**CL 66:1**

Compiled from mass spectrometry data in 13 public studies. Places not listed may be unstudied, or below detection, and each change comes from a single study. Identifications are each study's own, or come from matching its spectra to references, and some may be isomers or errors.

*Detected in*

• kidney (Mus musculus) | 2 studies
• sciatic nerve (Mus musculus) | 2 studies
• Huh-7 Lok cells (Homo sapiens) | 1 study
• blood serum (Homo sapiens) | 1 study
• GSC 8-11 cells (Homo sapiens) | 1 study
• skeletal muscle (Homo sapiens) | 1 study
• BT-549 cells (Homo sapiens) | 1 study
• A375 cells (Homo sapiens) | 1 study
• retina (Mus musculus) | 1 study
• blood plasma (Mus musculus) | 1 study
• dorsal root ganglion (Mus musculus) | 1 study
• skeletal muscle (Mus musculus) | 1 study
• cultured cells (Mycoplasma mycoides) | 1 study

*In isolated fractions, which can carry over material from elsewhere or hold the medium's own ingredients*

• gastrocnemius muscle, mitochondria (Rattus norvegicus) | 1 study

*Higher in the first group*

• left supraspinatus muscle of rats; 30 days after rotator cuff tear vs before tear: 2.5-fold (n=5)

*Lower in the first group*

• human A375 melanoma cells; vemurafenib-resistant vs parental: 1.6-fold (n=4)